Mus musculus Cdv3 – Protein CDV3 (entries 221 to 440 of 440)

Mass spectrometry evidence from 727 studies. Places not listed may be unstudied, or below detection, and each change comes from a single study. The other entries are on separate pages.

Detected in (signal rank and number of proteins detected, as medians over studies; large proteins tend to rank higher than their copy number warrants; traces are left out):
  brain — rank 1600 of 4400 (41 studies, middle half 1200 to 2000)
  tibialis anterior muscle — rank 1000 of 2000 (3 studies, 700 to 2000)
  cornea — rank 790 of 1100 (1 study)
  peritoneal macrophages — rank 1900 of 6800 (1 study)
  motor cortex — rank 1100 of 2100 (1 study)
  nucleus accumbens — rank 1700 of 5400 (1 study)
  paw skin — rank 2000 of 6900 (2 studies, 1500 to 2500)
  hepatocytes — rank 1700 of 5300 (4 studies, 300 to 2600)
  prostate — rank 1300 of 3100 (2 studies, 1300 to 1400)
  microglia — rank 1900 of 6100 (8 studies, middle half 1700 to 2200)
  AML cells — rank 1800 of 5600 (1 study)
  glomerulus — rank 1600 of 4200 (5 studies, 1100 to 2300)
  splenic CD4+ T cells — rank 1000 of 1700 (1 study)
  cortical astrocytes — rank 1600 of 3900 (2 studies, 440 to 2700)
  prefrontal cortex — rank 1900 of 5600 (4 studies, 640 to 2500)
  synovial fluid — rank 1100 of 2000 (1 study)
  astrocytes — rank 2100 of 6800 (2 studies, 1800 to 2500)
  iKras PDAC cells — rank 1800 of 5100 (1 study)
  forebrain excitatory neurons — rank 1800 of 4700 (1 study)
  reprogrammed hepatocytes — rank 1600 of 3800 (1 study)
  lung neutrophils — rank 1700 of 4000 (2 studies, 1100 to 2200)
  monocytic MDSCs — rank 1100 of 1900 (1 study)
  cortical GFP-negative cells — rank 1700 of 3900 (2 studies, 1300 to 2000)
  brown adipose tissue — rank 2000 of 6000 (5 studies, 1500 to 3800)
  hippocampus — rank 1800 of 4700 (34 studies, middle half 1300 to 2400)
  retina — rank 1800 of 4500 (8 studies, middle half 1200 to 2600)
  ovary — rank 2200 of 6900 (2 studies, 740 to 3700)
  colon epithelial cells — rank 2100 of 5800 (4 studies, 470 to 2400)
  ventral tegmental area — rank 1500 of 3200 (1 study)
  right ventricle — rank 1900 of 5000 (2 studies, 1300 to 2600)
  flexor digitorum brevis muscle — rank 1100 of 1700 (1 study)
  lung tumor-derived cells — rank 1200 of 1800 (1 study)
  fetal liver HSPCs — rank 1700 of 3800 (1 study)
  kidney — rank 2200 of 6300 (10 studies, middle half 1500 to 3200)
  subcutaneous white adipose tissue — rank 2400 of 6900 (2 studies, 2000 to 2700)
  sublingual gland — rank 1800 of 3900 (1 study)
  adipose tissue — rank 2300 of 6500 (1 study)
  submandibular gland — rank 1800 of 3900 (1 study)
  Th2 cells — rank 2500 of 7200 (2 studies)
  dorsal root ganglion — rank 2600 of 7900 (3 studies, 2600 to 3200)
  spinal cord macrophages — rank 2700 of 8400 (1 study)
  dentate gyrus granule cell layer — rank 1900 of 3700 (1 study)
  kidney glomerulus — rank 2800 of 8800 (1 study)
  cerebrospinal fluid — rank 1500 of 2500 (2 studies, 1300 to 1700)
  rectus femoris muscle — rank 1600 of 2700 (1 study)
  Purkinje cells — rank 1600 of 2600 (1 study)
  N9 microglia — rank 2500 of 6300 (1 study)
  bone marrow neutrophils — rank 2000 of 4000 (3 studies, 1200 to 2300)
  KP-1 cells — rank 1900 of 3600 (1 study)
  forepaw — rank 1900 of 3500 (1 study)
  jejunum — rank 2600 of 6700 (2 studies, 1600 to 3600)
  intestinal epithelial cells — rank 2700 of 7300 (1 study)
  thoracic aorta — rank 2100 of 4400 (2 studies, 470 to 3800)
  back skin — rank 1900 of 3600 (1 study)
  liver endothelial cells — rank 2100 of 4100 (1 study)
  tendon — rank 2000 of 3600 (1 study)
  Hoxb8-derived neutrophils — rank 2100 of 3900 (1 study)
  alveolar macrophages — rank 2100 of 4000 (1 study)
  left atrium — rank 2400 of 5300 (2 studies, 1400 to 3500)
  hippocampal CA pyramidal cell layer — rank 2100 of 3800 (1 study)
  proximal colon — rank 2600 of 5900 (1 study)
  calvarial osteoblasts — rank 2400 of 4800 (1 study)
  ileum — rank 2700 of 6100 (1 study)
  mixed forebrain culture — rank 2000 of 3300 (1 study)
  heart infarct border zone — rank 1900 of 2900 (1 study)
  distal colon — rank 2900 of 6000 (1 study)
  Y1 cells — rank 2300 of 3400 (1 study)
  T-cell blasts — rank 2500 of 4100 (1 study)
  NSC-34 cells — rank 3100 of 6300 (1 study)
  glomerular endothelial cells — rank 2500 of 4000 (1 study)
  small intestine epithelium — rank 2600 of 4200 (2 studies, 2100 to 3100)
  midbrain — rank 2900 of 5100 (1 study)
  neural retina — rank 3300 of 6200 (2 studies)
  hippocampal neurons — rank 3600 of 7300 (2 studies, 3000 to 4100)
  small intestine — rank 3100 of 5200 (1 study)
  hepatoma cells — rank 4000 of 8600 (1 study)
  glomeruli — rank 4200 of 9700 (1 study)
  hematopoietic stem cells — rank 3100 of 5100 (2 studies, 1000 to 5100)
  preosteoclasts — rank 3300 of 5600 (1 study)
  splenic red pulp macrophages — rank 3600 of 6400 (1 study)
  large intestine — rank 4400 of 7300 (1 study)
  C2C12 cells — rank 4500 of 7200 (1 study)
  primary neurons — rank 5300 of 9200 (1 study)
  colon epithelium (Mus musculus with Citrobacter rodentium) — rank 4400 of 6300 (1 study)
  gonadal adipose tissue — rank 4400 of 6400 (1 study)
  MIN6 cells — rank 5500 of 8300 (1 study)

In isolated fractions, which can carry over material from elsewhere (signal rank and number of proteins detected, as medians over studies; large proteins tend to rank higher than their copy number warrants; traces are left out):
  iKras PDAC cells, OOPS organic phase — rank 130 of 2600 (1 study)
  embryonic stem cells, acid-extracted histones — rank 77 of 260 (1 study)
  cytotoxic T cells, culture medium — rank 160 of 1000 (1 study)
  mesothelial cells, cytosol — rank 370 of 4200 (1 study)
  cancer-associated fibroblasts, culture medium — rank 340 of 3400 (1 study)
  frontal cortex, synaptosomes — rank 320 of 3000 (1 study)
  stem cells, chromatin — rank 430 of 4300 (1 study)
  fibroblasts, culture medium — rank 310 of 1900 (2 studies, 270 to 350)
  small intestinal epithelial cells, cytosol — rank 530 of 4900 (1 study)
  bone marrow neutrophils, neutrophil extracellular traps (Mus musculus with SFTS virus) — rank 500 of 4200 (1 study)
  bone marrow neutrophils, neutrophil extracellular traps — rank 550 of 4600 (1 study)
  skeletal muscle, cytosol — rank 330 of 1500 (1 study)
  embryonic stem cells, cytosol — rank 490 of 3300 (1 study)
  hepatic stellate cells, cytosol — rank 500 of 3100 (1 study)
  embryonic stem cells, nucleus — rank 790 of 6700 (1 study)
  pancreatic cancer cells, culture medium — rank 540 of 2800 (1 study)
  dental epithelium, nucleus — rank 460 of 2000 (1 study)
  bone marrow, cytoplasm — rank 940 of 7300 (1 study)
  9091 pancreatic cancer cells, culture medium — rank 590 of 2700 (1 study)
  cortical cultures, culture medium (Mus musculus with Human alphaherpesvirus 1) — rank 580 of 2600 (1 study)
  embryonic fibroblasts, culture medium — rank 570 of 2300 (2 studies, 180 to 960)
  astrocytes, culture medium — rank 710 of 3400 (1 study)
  MC38 cells, culture medium — rank 520 of 1800 (1 study)
  iKras PDAC cells, RNA-bound proteins (OOPS interface) — rank 660 of 2600 (1 study)
  MH-S cells, extracellular vesicles — rank 920 of 4300 (1 study)
  hippocampus, synaptosomes — rank 1200 of 5000 (1 study)
  gastrocnemius muscle, soluble fraction — rank 1100 of 4300 (1 study)
  cortical neuron neurites, neurites — rank 1100 of 4500 (1 study)
  embryonic stem cells, chromatin — rank 1600 of 7900 (1 study)
  bone marrow, membranes — rank 1900 of 8900 (1 study)
  cerebral cortex, synaptoneurosomes — rank 1900 of 8600 (1 study)
  cortical neuron soma, soma — rank 1600 of 5800 (1 study)
  striatum, synaptosomes — rank 2200 of 7800 (1 study)
  brain microvessels, microvascular fragments — rank 2700 of 9100 (1 study)

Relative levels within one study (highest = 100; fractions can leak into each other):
  thymus 100, spleen 32, lung 24
  late 2-cell embryo 100, 4-cell embryo 91, morula 89, late 1-cell embryo 85, down to blastocyst 47
  BV-2 cells 100, cultured microglia 83, microglia 32
  heart 100, skeletal muscle 86, liver 68, small intestine 54, down to lung 25
  sciatic nerve 100, dorsal spinal cord 55, dorsal root ganglion 45, paw skin 42
  fractions of neural stem cells: cytosol 100, whole 45, nucleus 15

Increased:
  activated vs naive [primary B cells from mouse lymph nodes]: 1.8x (n=3)
  LPS and IL-4 (24 h) vs naive [CD19+ B cells sorted from lymph nodes of adult C57BL/6 mice]: 1.5x (n=3)
  anti-CD40 (40 h) vs naive [B cells purified from lymph nodes of adult C57BL/6 mice]: 1.5x (n=3)
  anti-IgM (40 h) vs naive [B cells purified from lymph nodes of adult C57BL/6 mice]: 1.6x (n=3)
  anti-IgM + anti-CD40 (40 h) vs naive [B cells purified from lymph nodes of adult C57BL/6 mice]: 2x (n=3)
  anti-IgM + anti-CD40 + IL-4 (40 h) vs naive [B cells purified from lymph nodes of adult C57BL/6 mice]: 2x (n=3)
  anti-IgM + IL-4 (40 h) vs naive [B cells purified from lymph nodes of adult C57BL/6 mice]: 1.7x (n=3)
  24 h anti-CD3/CD28 activation vs resting, wild type [naive CD4 T cells sorted from lymph nodes of mice]: 3.5x (n=3)
  CD3/CD28 stimulation for 48 h vs not stimulated, Foxk1 knockout [CD8+ T cells from wild-type mice]: 2.1x (n=4)
  neonatal vs normal-hearing adult [cochleae of male BALB/c mice vs cochleae of adult male BALB/c mice]: 2.3x (n=3)
  48 h of epiblast-like cell induction vs untreated [mouse embryonic stem cells (E14TG2a) differentiated towards epiblast-like cells]: 1.5x (n=4)
  72 h of epiblast-like cell induction vs untreated [mouse embryonic stem cells (E14TG2a) differentiated towards epiblast-like cells]: 1.7x (n=4)
  48 h vs 0 h [mouse embryonic stem cell-derived gastruloids]: 1.6x (n=3)
  medium from Atg7 knockout adipocytes vs medium from wild type adipocytes, both on high-fat diet [medium conditioned for 24 h by gonadal white adipose tissue adipocytes from high-fat-diet-fed mice]: 1.7x (n=4)
  Ssbp1 knockout vs control [ultrapure mitochondria isolated from hearts of 17-week-old mice]: 2.9x (n=5)
  heterozygous Chchd10 mutant knock-in vs wild type [heart tissue of mice]: 1.6x (n=4)
  cardiac-specific Cox10 knockout vs wild type [heart of young mice]: 1.6x (n=5)
  LPS (24 h) vs untreated, in wild type cells [immortalized adult-derived mouse microglial (IMG) cells]: 1.8x (n=3)
  LPS (24 h) vs untreated, in Kdm5b knockout cells [immortalized adult-derived mouse microglial (IMG) cells]: 1.6x (n=3)
  LPS (6 h) vs untreated [immortalized mouse macrophages (wild type)]: 2.1x (n=3)
  LPS (24 h) vs untreated [immortalized mouse macrophages (wild type)]: 1.7x (n=3)
  LPS (6 h) vs untreated, in MARCKS knockout cells [immortalized mouse macrophages with CRISPR MARCKS knockout]: 1.7x (n=3)
  LPS (24 h) vs untreated, in MARCKS knockout cells [immortalized mouse macrophages with CRISPR MARCKS knockout]: 1.8x (n=3)
  wild-type Citrobacter rodentium infection vs uninfected [intestinal epithelial cells isolated from the colon of mice]: 1.3x (n=2)
  MC38 liver metastases vs intact liver [decellularized and ECM-enriched liver of C57BL/6 mice]: 8.2x (n=4)
  MYC-driven hepatocellular carcinoma (MYC on) vs normal liver (MYC off) [liver of LAP-tTA/tetO-MYC mice]: 4x (n=9)
  high-fat diet vs normal chow diet [liver of adult male C57BL/6J mice]: 1.5x (n=2)
  hepatocyte Tsc1 knockout with RagA GTP vs wild type [livers of adult female mice after 24 h fasting]: 1.4x (n=4)
  hepatocyte-specific Atg7 knockout vs control [cytoplasmic fraction of livers from 3-month-old C57BL/6 mice]: 2.6x
  hepatocyte Atg7 knockout with p62 T352A vs control [cytoplasmic fraction of livers from 3-month-old C57BL/6 mice]: 1.8x
  4F mini-oocytes (day 21) vs in vivo fully grown oocytes [oocyte-like cells (mini-oocytes) induced in culture from mouse embryonic stem cells vs fully grown oocytes collected from ovaries of mice]: 2.7x (n=3)
  8F mini-oocytes (day 21) vs in vivo fully grown oocytes [oocyte-like cells (mini-oocytes) induced in culture from mouse embryonic stem cells vs fully grown oocytes collected from ovaries of mice]: 2.4x (n=3)
  24 h activation with anti-CD3/CD28 vs resting, young mice [naive CD4+ T cells purified from spleens of mice]: 2x (n=3)
  valinomycin vs vehicle [mouse NIH-3T3 fibroblasts]: 1.7x (n=3)
  postnatal day 5 vs day 2 [oocytes isolated from mouse ovaries]: 1.9x (n=6)
  chronic hypoxia vs standard chow diet (normoxia) [right ventricle of adult mice]: 3.1x (n=4)
  round spermatids vs late diplotene spermatocytes [sorted male germ cells from mouse testis]: 1.6x (n=3)
  high-fat diet in low responders vs control diet [subcutaneous white adipose tissue of adult male C57BL/6 mice]: 2.2x (n=5)
  smooth muscle-specific LRP1 knockout vs wild type [superior mesenteric artery of 14-week-old mice]: 2.9x (n=4)

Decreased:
  wild-type C. rodentium-attached cells (6 dpi) vs uninfected [EpCAM+ colonic epithelial cells sorted from distal colon of C57BL/6 mice]: 1.5x (n=3)
  CRM12 C. rodentium-attached cells (6 dpi) vs uninfected [EpCAM+ colonic epithelial cells sorted from distal colon of C57BL/6 mice]: 1.5x (n=3)
  C. rodentium-attached vs non-attached cells, CRM12 infection at 6 dpi [EpCAM+ colonic epithelial cells sorted from distal colon of C57BL/6 mice]: 1.4x (n=3)
  CYLD-deficient vs wild-type, day 3 of reprogramming [mouse embryonic fibroblasts and early iPSC colonies during reprogramming with Yamanaka factors]: 2.2x (n=3)
  CYLD-deficient vs wild-type, day 4 of reprogramming [mouse embryonic fibroblasts and early iPSC colonies during reprogramming with Yamanaka factors]: 2.9x (n=3)
  cyclopiazonic acid (36 h) vs untreated [cranial motor neurons induced from mouse embryonic stem cells]: 1.5x (n=2)
  day 4 neutrophils vs day 0 progenitors, control cells [neutrophils differentiated from mouse Hoxb8 cells for 4 days vs mouse Hoxb8 cell-derived progenitors, before differentiation]: 2.1x (n=3)
  4 weeks vs 1 week of age [kidney of C57BL/6J mice]: 1.7x (n=10)
  postnatal day 30 vs postnatal day 1, wild type [whole lenses of postnatal day 30 C57BL/6J mice vs whole lenses of postnatal day 1 C57BL/6J mice]: 1.9x (n=3)
  SEKI melanoma xenograft cachexia vs tumour-free controls, females [liver of BALB/c nude mice]: 1.4x (n=2)
  24 h 2D culture of primary hepatocytes vs whole liver [primary hepatocytes isolated from liver of adult male C57BL/6NTac mice and 2D-cultured vs liver of adult male C57BL/6NTac mice]: 4.5x (n=8)
  DMXAA (4 h) vs DMSO [serum-free conditioned medium of mouse RAW264.7 macrophage cells]: 2.6x (n=3)
  human aromatase overexpression (AROM+) vs wild type [testis of 11-month-old male mice]: 1.7x (n=3)
  Mov10l1 conditional knockout vs littermate control [testes of adult mice]: 2.6x (n=5)

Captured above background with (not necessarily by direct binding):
  astrocyte TurboID pull-down vs tdTomato control pull-down, both LPS-injected [streptavidin pull-downs of biotinylated proteins from cortex of adult mice with astrocyte-specific AAV expression]: quantified only in TurboID LPS (n=3)
  TurboID-expressing cells vs untransduced cells, both with biotin and PBS [streptavidin pull-downs of biotinylated proteins from BV-2 mouse microglia expressing TurboID alone vs streptavidin pull-downs of biotinylated proteins from untransduced BV-2 mouse microglia]: quantified only in TurboID PBS (n=3)
  APEX2-CDK3 proximity labeling vs control AAV [biotin-phenol proximity-labeled streptavidin pull-downs from AAV-infected primary mouse cortical neurons]: 3.6x (n=3)
  BIN1 isoform 1-TurboID vs cytosolic TurboID proximity labeling [streptavidin pull-downs of TurboID-biotinylated proteins from hippocampus-cortex of adult C57BL/6J mice expressing TurboID in neurons after 5 days of biotin in drinking water]: 2.3x (n=9)
  RNA:ISD hybrid vs single-stranded ISD DNA [nucleic acid affinity pull-downs from lysates of mouse RAW 264.7 macrophages]: 2.1x (n=4)
  Anxa1-Cre APEX2 pull-down vs Cre-negative control, Lrrk2 G2019S vehicle [streptavidin pull-downs of APEX2-biotinylated proteins from the striatum of adult mice with Anxa1-Cre-targeted dopamine axons]: 21x (n=3)

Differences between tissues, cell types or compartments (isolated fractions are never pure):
  brain capillary fraction vs whole brain lysate [Mus musculus]: 1.8x lower (n=4)
  distal vs proximal colon epithelium [Mus musculus]: 1.6x lower (n=4)
  RFP-positive vs reporter-negative cells [FACS-sorted cells from mouse embryonic stem cell-derived gastruloids]: 1.6x lower (n=3)
  kidney vs liver, ZT4 [Mus musculus nuclear extract]: 1.6x lower (n=3)
  kidney vs liver, ZT7 [Mus musculus nuclear extract]: 1.8x lower (n=3)
  kidney vs liver, ZT10 [Mus musculus nuclear extract]: 4.5x lower (n=3)
  abscess vs cortex, 4 days post infection [Mus musculus]: quantified only in Abscess 4 dpi (n=3)
  Lgr5-high cells vs Lgr5-low cells [Mus musculus]: 1.8x higher (n=12)
  liver vs kidney [Mus musculus]: 1.8x higher (n=4)
  liver vs brain [Mus musculus]: 1.3x higher (n=2)
  lung vs kidney [Mus musculus]: quantified only in lung (n=3)
  nucleus vs whole cell input [mouse neural stem cells]: 2.9x lower (n=4)
  nucleus vs cytosol [mouse neural stem cells]: 6.6x lower (n=4)
  podocytes vs endothelial cells [Mus musculus]: 2.3x lower (n=5)
  epithelial cell-enriched fraction vs whole jejunum tissue [Mus musculus]: 1.6x lower (n=9)
  thymus vs spleen [Mus musculus]: 2.6x higher (n=3)

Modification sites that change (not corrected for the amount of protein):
  S131 phosphorylation (Q4VAA2): chronic insulin vs untreated, both insulin-stimulated [mouse 3T3-L1 adipocytes differentiated in culture]: 2x higher (n=4)
  S131 phosphorylation (Q4VAA2): TNF vs untreated, both insulin-stimulated [mouse 3T3-L1 adipocytes differentiated in culture]: 1.7x higher (n=4)
  S131 phosphorylation (Q4VAA2): antimycin A vs untreated, both insulin-stimulated [mouse 3T3-L1 adipocytes differentiated in culture]: 1.6x higher (n=4)
  S131 phosphorylation (Q4VAA2): human ULK1 re-expression vs vector control, both starved in HBSS [ULK1/ULK2 double knockout mouse embryonic fibroblasts]: 5.2x higher (n=5)
  S131 phosphorylation (Q4VAA2): high KCl (56 mM, 5 min) vs low KCl (5.6 mM, 5 min) [cultured hippocampal neurons from mouse embryos (DIV21)]: 2.1x higher (n=4)
  S51 phosphorylation (Q4VAA2): chronic insulin vs untreated, both insulin-stimulated [mouse 3T3-L1 adipocytes differentiated in culture]: 2x higher (n=4)
  S51 phosphorylation (Q4VAA2): TNF vs untreated, both insulin-stimulated [mouse 3T3-L1 adipocytes differentiated in culture]: 2.8x higher (n=4)
  S51 phosphorylation (Q4VAA2): TNF vs untreated, both unstimulated [mouse 3T3-L1 adipocytes differentiated in culture]: 2.6x higher (n=4)
  S51 phosphorylation (Q4VAA2): 32 °C vs 37 °C, both in 350 mOsm/l medium [quiescent primary lung fibroblasts from mice, grown to confluence in culture]: 1.6x lower (n=2)
  S51 phosphorylation (Q4VAA2): day 3 vs day 1 after plating, Erk1 R84H [mouse NIH3T3 cell clones stably expressing human Erk1]: 3.8x lower (n=3)
  S58 phosphorylation (Q4VAA2): high KCl (56 mM, 5 min) vs low KCl (5.6 mM, 5 min) [cultured hippocampal neurons from mouse embryos (DIV21)]: 1.7x higher (n=4)
  S63 phosphorylation (Q4VAA2): Ybx1 shRNA knockdown vs non-targeting shRNA [mouse Ba/F3 pro-B cells expressing JAK2 V617F]: 1.6x lower (n=4)
  S63 phosphorylation (Q4VAA2): 4OHT induction of cRAF-ErT2 (2 h) vs non-induced, both with DMSO [Erk1-knockout, Erk2-null mouse embryonic stem cells expressing analogue-sensitive Erk2 Q103A and inducible cRAF-ErT2]: 1.9x lower (n=3)
  S8 phosphorylation (Q4VAA2): TNF vs untreated, both insulin-stimulated [mouse 3T3-L1 adipocytes differentiated in culture]: 3.7x higher (n=4)
  S8 phosphorylation (Q4VAA2): antimycin A vs untreated, both insulin-stimulated [mouse 3T3-L1 adipocytes differentiated in culture]: 3.1x higher (n=4)
  S90 phosphorylation (Q4VAA2): Ybx1 shRNA knockdown vs non-targeting shRNA [mouse Ba/F3 pro-B cells expressing JAK2 V617F]: 1.9x lower (n=4)
  S90 phosphorylation (Q4VAA2): high KCl (56 mM, 5 min) vs low KCl (5.6 mM, 5 min) [cultured hippocampal neurons from mouse embryos (DIV21)]: 1.3x higher (n=4)
  S95 phosphorylation (Q4VAA2): 4OHT induction of cRAF-ErT2 (2 h) vs non-induced, both with DMSO [Erk1-knockout, Erk2-null mouse embryonic stem cells expressing analogue-sensitive Erk2 Q103A and inducible cRAF-ErT2]: 1.5x higher (n=3)
  S95 phosphorylation (Q4VAA2): 1-NM-PP1 vs DMSO pretreatment, both with 4OHT induction [Erk1-knockout, Erk2-null mouse embryonic stem cells expressing analogue-sensitive Erk2 Q103A and inducible cRAF-ErT2]: 2.5x lower (n=3)